**AP1G2, AP-1 complex subunit gamma-like 2, Homo sapiens (entries 1 to 211 of 423)**

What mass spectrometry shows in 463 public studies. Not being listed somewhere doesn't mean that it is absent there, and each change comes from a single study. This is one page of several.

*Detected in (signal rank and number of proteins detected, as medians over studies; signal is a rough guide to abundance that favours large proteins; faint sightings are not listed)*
midbrain organoids	no. 97 of 2500 (1 study)
MUTZ-3 cells	no. 630 of 4200 (1 study)
NCI-H660 cells	no. 1400 of 9500 (1 study)
RT-112 cells	no. 760 of 2600 (2 studies, 550 to 960)
induced hepatocytes	no. 1200 of 5900 (1 study)
colon organoids	no. 1200 of 5400 (2 studies, 120 to 2200)
patient-derived tumoroids	no. 1400 of 6600 (1 study)
medulla oblongata	no. 940 of 2900 (1 study)
SW1463 cells	no. 1600 of 8600 (1 study)
COR-L24 cells	no. 1700 of 8500 (1 study)
pancreatic cancer cells	no. 1400 of 6300 (1 study)
parietal cortex	no. 1200 of 3700 (1 study)
MCF7 and T47D cells	no. 1700 of 7400 (1 study)
placenta barrier model	no. 1700 of 7000 (1 study)
prostate cancer organoids	no. 1800 of 7100 (1 study)
SEM cells	no. 1900 of 8100 (1 study)
AGS cells	no. 1500 of 5300 (3 studies, 1300 to 1900)
LS180 cells	no. 2200 of 11000 (1 study)
OE33 cells	no. 1600 of 5500 (1 study)
KM12 cells	no. 1800 of 6700 (1 study)
temporal lobe	no. 1400 of 3800 (1 study)
KM12C cells	no. 1800 of 6800 (1 study)
blood neutrophils	no. 1400 of 4000 (6 studies, 1300 to 2400)
renal proximal tubular epithelial cells (Homo sapiens with BK polyomavirus)	no. 2000 of 7500 (1 study)
exocrine pancreas	no. 1900 of 6700 (1 study)
EGI-1 cells	no. 1700 of 5800 (1 study)
renal proximal tubular epithelial cells	no. 2000 of 7500 (1 study)
jejunal enteroids	no. 1900 of 6700 (1 study)
LNCaP AI cells	no. 1900 of 6700 (1 study)
LNCaP cells	no. 1800 of 6300 (5 studies, 1300 to 3700)
SCC13 cells	no. 1500 of 4400 (1 study)
platelets	no. 1400 of 3500 (5 studies, 900 to 2300)
SW1990 cells	no. 2000 of 7000 (1 study)
occipital cortex	no. 1400 of 3800 (1 study)
blood outgrowth endothelial cells	no. 2200 of 8300 (1 study)
skin organoid epidermis	no. 2000 of 7100 (1 study)
intestine	no. 1300 of 2600 (1 study)
T cells	no. 1600 of 4200 (4 studies, 1300 to 2500)
OE19 cells	no. 1400 of 3200 (1 study)
TEX cells	no. 2100 of 6800 (1 study)
urothelial cells (Homo sapiens with BK polyomavirus)	no. 2200 of 7500 (1 study)
urothelial cells	no. 2200 of 7500 (1 study)
organotypic epidermis	no. 2100 of 6700 (1 study)
intestinal organoid monolayers (Homo sapiens with microbial community)	no. 2100 of 6300 (1 study)
HL-60 cells	no. 2000 of 5600 (2 studies, 1700 to 2300)
CD4+ T cells	no. 2300 of 7700 (2 studies, 1100 to 3500)
enteroids	no. 2100 of 6300 (1 study)
liver endothelial cells	no. 2400 of 8400 (1 study)
low-grade serous ovarian cancer cells	no. 1600 of 3400 (1 study)
N/TERT-1 keratinocytes	no. 2200 of 6900 (1 study)
colon goblet cells	no. 2200 of 6800 (1 study)
induced regulatory T cells	no. 1600 of 3500 (1 study)
iPSC-derived macrophages	no. 2000 of 5300 (3 studies, 1800 to 2000)
HT-29 cells	no. 2500 of 8300 (4 studies, 1700 to 3300)
monocytes (Homo sapiens with Zika virus)	no. 1500 of 2800 (1 study)
Burkitt lymphoma tumor	no. 1900 of 4900 (1 study)
intestinal epithelial cell monolayers	no. 2000 of 5500 (1 study)
VCaP cells	no. 2200 of 6300 (2 studies, 1700 to 2800)
chronic lymphocytic leukemia cells	no. 1700 of 3800 (3 studies, 1400 to 2000)
hESC-derived organoids	no. 2400 of 7200 (1 study)
pancreatic neuroendocrine neoplasm	no. 2400 of 7000 (1 study)
macrophages	no. 1700 of 3600 (2 studies, 1500 to 2000)
BT-474 cells	no. 2200 of 5800 (4 studies, 1400 to 3100)
monocytes	no. 1500 of 2800 (1 study)
CaOV3 cells	no. 2100 of 5000 (1 study)
JSQ-3 cells	no. 1700 of 3300 (1 study)
HPAC cells	no. 2300 of 6100 (1 study)
microglia	no. 2500 of 7200 (1 study)
activated CD4+ T cells	no. 1700 of 3400 (1 study)
breast tumor	no. 2000 of 4600 (5 studies, 1500 to 3000)
lymphoma cell lines	no. 2900 of 9100 (1 study)
NCI-H1975 cells	no. 2200 of 5500 (2 studies, 1700 to 2700)
H9 embryonic stem cells	no. 2000 of 4600 (1 study)
iPSC-derived microglia	no. 2400 of 6500 (3 studies, 1900 to 2500)
low-density neutrophils	no. 1700 of 3200 (1 study)
iPSC-derived neurons	no. 2600 of 7400 (2 studies, 1400 to 3800)
pancreatic duct-like organoids	no. 2200 of 5200 (2 studies, 2100 to 2200)
CD8+ CAR-T cells	no. 2400 of 6400 (1 study)
keratinocytes	no. 1900 of 4000 (3 studies, 1600 to 2400)
mammary epithelial and breast cancer cell lines	no. 2000 of 4300 (1 study)
colorectal tumor	no. 2800 of 8000 (2 studies, 1700 to 3800)
brain endothelial cells	no. 2900 of 8500 (1 study)
iPSC-derived midbrain progenitor cells	no. 2600 of 6700 (1 study)
lung endothelial cells	no. 2900 of 8500 (1 study)
LS1034 cells	no. 2800 of 7900 (1 study)
jejunal enterocytes	no. 2500 of 6200 (1 study)
BxPC-3 cells	no. 1900 of 3400 (2 studies)
EA.hy926 cells	no. 2900 of 7900 (2 studies, 2500 to 3200)
embryoid bodies	no. 2700 of 7200 (1 study)
SW480 cells	no. 2900 of 7900 (5 studies, 2300 to 5200)
NIH:OVCAR-3 cells	no. 2300 of 4900 (1 study)
MDA-MB-231 cells	no. 2500 of 6000 (18 studies, middle half 2000 to 3000)
MFM223 and MDA-MB-231 cells	no. 2700 of 6900 (1 study)
UPMM2 cells	no. 1800 of 3000 (1 study)
transplanted colon organoids	no. 2200 of 4700 (1 study)
kidney endothelial cells	no. 3000 of 8500 (1 study)
TT cells	no. 3000 of 8100 (1 study)
pancreatic islets	no. 2500 of 5800 (2 studies, 1900 to 3100)
cultured breast cell line	no. 2700 of 6900 (1 study)
SD-1 cells	no. 2500 of 5700 (1 study)
peripheral blood leukocytes	no. 2100 of 4100 (1 study)
AML blasts	no. 2500 of 5800 (2 studies, 2200 to 2800)
monocyte-derived macrophages	no. 2500 of 5700 (4 studies, 1300 to 2900)
PC-3 cells	no. 2700 of 6500 (2 studies, 2000 to 3400)
AsPC-1 cells	no. 2800 of 6700 (1 study)
HepAD38 cells	no. 2200 of 4400 (1 study)
peripheral blood AML blasts	no. 2500 of 5500 (1 study)
trophectoderm-like cells	no. 3200 of 8600 (1 study)
A2780 cells	no. 2900 of 7300 (3 studies, 2200 to 4300)
jejunal mucosa	no. 2800 of 6400 (1 study)
MCF-7 cells	no. 2800 of 6900 (15 studies, middle half 2500 to 3500)
epidermis of skin equivalent	no. 2100 of 3700 (1 study)
KM12L4a cells	no. 2600 of 5600 (1 study)
peripheral blood mononuclear cells	no. 2700 of 6100 (4 studies, 1300 to 3300)
CD8+ T cells	no. 1900 of 2900 (1 study)
neutrophils	no. 2000 of 3200 (3 studies, 1700 to 2100)
K029A cells	no. 2900 of 6600 (1 study)
MCF10A cells	no. 3000 of 7200 (5 studies, 1800 to 3500)
OCI-AML2 cells	no. 2600 of 5200 (2 studies, 2000 to 3100)
tonsil	no. 2500 of 5000 (1 study)
skin	no. 2300 of 4100 (4 studies, 1600 to 3300)
cerebral organoids	no. 2600 of 5400 (2 studies, 1100 to 4100)
luminal progenitor cells	no. 2700 of 5800 (1 study)
lung adenocarcinoma cells	no. 3000 of 7100 (2 studies, 2500 to 3500)
SU.86.86 cells	no. 3200 of 7900 (1 study)
HPAF-II cells	no. 2500 of 4900 (1 study)
CD4+ CAR-T cells	no. 2600 of 5100 (1 study)
HaCaT cells	no. 3300 of 8400 (3 studies, 3000 to 4300)
LS174T cells	no. 2500 of 4700 (2 studies, 2200 to 2700)
sperm	no. 2600 of 5000 (4 studies, 1300 to 3400)
exocrine pancreas parenchyma	no. 2800 of 5900 (1 study)
ChiPS4 cells	no. 2300 of 3900 (1 study)
cerebellum	no. 2300 of 3900 (1 study)
urothelial tumoroids	no. 2300 of 3800 (1 study)
kidney	no. 2900 of 6400 (1 study)
cardiac endothelial cells	no. 3400 of 8400 (1 study)
RS4;11 cells	no. 2800 of 5800 (1 study)
NCI-H292 cells	no. 2900 of 6000 (1 study)
T47D cells	no. 2800 of 5700 (4 studies, 1800 to 3300)
colorectal cancer organoids	no. 3000 of 6300 (2 studies, 2900 to 3000)
CD4+CCR6+ T cells	no. 2600 of 5000 (1 study)
RPTEC/TERT1 cells	no. 2400 of 4000 (1 study)
MDA-MB-468 cells	no. 2800 of 5600 (5 studies, 1400 to 3300)
KM12SM cells	no. 3100 of 6700 (1 study)
bronchoalveolar lavage fluid	no. 2600 of 4600 (1 study)
lung	no. 3500 of 8800 (3 studies, 2300 to 3800)
CD34+ hematopoietic stem/progenitor cells	no. 3200 of 7000 (1 study)
skin fibroblasts	no. 2400 of 4100 (1 study)
memory T cells	no. 2800 of 5500 (1 study)
aortic endothelial cells	no. 3500 of 8600 (1 study)
DLD-1 cells	no. 3600 of 8900 (3 studies, 3100 to 5300)
limbal epithelial stem cells	no. 2500 of 4100 (1 study)
leukemic stem/progenitor cells	no. 3400 of 7800 (1 study)
A549 cells	no. 3300 of 7400 (13 studies, middle half 3100 to 4100)
SK-BR-3 cells	no. 2600 of 4400 (2 studies, 2000 to 3100)
prostate cancer cells	no. 3800 of 9600 (1 study)
urothelial tumor cells	no. 2400 of 3700 (1 study)
A549-hACE2 cells	no. 3200 of 6700 (1 study)
HUVEC	no. 3300 of 7300 (4 studies, 2600 to 4400)
mature monocyte-derived dendritic cells	no. 2400 of 3800 (1 study)
SCC61 cells	no. 2300 of 3300 (1 study)
B cells	no. 2700 of 4900 (2 studies, 700 to 4800)
skull	no. 2300 of 3300 (1 study)
naive T cells	no. 2900 of 5400 (1 study)
kidney cortex	no. 3100 of 6200 (1 study)
ARPE-19 cells	no. 3200 of 6600 (2 studies)
SK-MEL-28 cells	no. 4100 of 11000 (1 study)
Kasumi-1 cells	no. 2600 of 4500 (3 studies, 2200 to 3500)
colorectal adenoma	no. 2900 of 5200 (2 studies, 2800 to 2900)
H441 cells	no. 3500 of 7700 (2 studies, 3400 to 3600)
NCI-H2030 cells	no. 3000 of 5600 (2 studies, 2100 to 3800)
stratum corneum	no. 2400 of 3500 (1 study)
mobilized peripheral blood CD34+ cells	no. 3600 of 8300 (1 study)
monocyte-derived mature dendritic cells	no. 2500 of 3800 (1 study)
ML-2 cells	no. 3000 of 5800 (1 study)
HBEC3-KT cells	no. 2700 of 4600 (1 study)
intermediate monocytes	no. 2600 of 4100 (1 study)
melanoma	no. 3400 of 7300 (1 study)
monocyte-derived mature dendritic cells (Homo sapiens with Human alphaherpesvirus 1)	no. 2500 of 3900 (1 study)
Capan-2 cells	no. 2800 of 4900 (1 study)
kidney tubular epithelial cells	no. 3900 of 9200 (1 study)
22Rv1 cells	no. 3200 of 6300 (4 studies, 1900 to 4000)
MV4-11 cells	no. 3500 of 7400 (3 studies, 3000 to 3700)
giant cell tumor of bone cells	no. 3400 of 7000 (1 study)
A549-hACE2 cells (Homo sapiens with Severe acute respiratory syndrome coronavirus 2)	no. 3300 of 6700 (1 study)
N/TERT keratinocytes	no. 2800 of 4700 (1 study)
induced pluripotent stem cells	no. 3600 of 7800 (12 studies, middle half 3100 to 4300)
bronchial epithelial cells	no. 3000 of 5500 (1 study)
ovarian tumor	no. 3500 of 7300 (3 studies, 2800 to 4300)
peripheral blood leukemia cells	no. 3100 of 5600 (3 studies, 2800 to 3600)
SW620 cells	no. 3400 of 6700 (2 studies, 2900 to 3900)
brain microvascular endothelial cells	no. 2800 of 4500 (2 studies, 2400 to 3200)
Jurkat cells	no. 3600 of 7500 (7 studies, 2900 to 4400)
MDA-MB-231-LM2 cells	no. 3100 of 5600 (1 study)
bone marrow plasma cells	no. 3200 of 5900 (1 study)
mature monocyte-derived dendritic cells (Homo sapiens with human herpesvirus 2)	no. 2600 of 3800 (1 study)
bronchial epithelial cells (Homo sapiens with Severe acute respiratory syndrome coronavirus 2)	no. 3100 of 5400 (1 study)
granulosa cells	no. 3200 of 5700 (1 study)
esophagus	no. 3200 of 5900 (2 studies, 2400 to 4100)
pancreatic stroma	no. 3100 of 5300 (1 study)
pancreas	no. 3400 of 6300 (2 studies, 3300 to 3400)
HepG2 cells	no. 3700 of 7400 (14 studies, middle half 3300 to 3800)
BT-549 cells	no. 3600 of 7000 (3 studies, 2400 to 4700)
iPSC-derived cardiomyocytes	no. 4000 of 8800 (2 studies, 3800 to 4200)
bronchial epithelial cells (Homo sapiens with Severe acute respiratory syndrome-related coronavirus)	no. 3100 of 5400 (1 study)
OCI-Ly1 cells	no. 3800 of 7900 (1 study)
GP2d cells	no. 3400 of 6200 (1 study)
K562 cells	no. 3700 of 7500 (4 studies, 1900 to 5500)
OVCAR-8 cells	no. 3500 of 6600 (1 study)
Calu-3 cells (Homo sapiens with Severe acute respiratory syndrome coronavirus 2)	no. 3700 of 7400 (4 studies, 2800 to 4700)
head and neck squamous cell carcinoma tumor	no. 4200 of 9200 (1 study)